== mucD – Probable periplasmic serine endoprotease DegP-like in Bordetella pertussis [Q7VW38] ==

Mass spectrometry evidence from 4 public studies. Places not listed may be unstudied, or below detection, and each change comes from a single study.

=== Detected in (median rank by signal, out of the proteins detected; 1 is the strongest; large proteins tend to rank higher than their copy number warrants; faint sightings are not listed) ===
cultured cells — no. 160 of 1500 (4 studies, 23 to 230)

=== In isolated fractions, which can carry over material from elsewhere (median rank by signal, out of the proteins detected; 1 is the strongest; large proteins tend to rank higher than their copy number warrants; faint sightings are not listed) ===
cultured cells, culture medium — no. 180 of 710 (1 study)

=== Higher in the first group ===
hfq deletion vs wild type, both in iron-replete medium [Bordetella pertussis Tohama I cultured in Steiner-Scholte medium]: 4.1x (n=4)
hfq deletion vs wild type, both in iron-depleted medium [Bordetella pertussis Tohama I cultured in Steiner-Scholte medium]: 3.1x (n=4)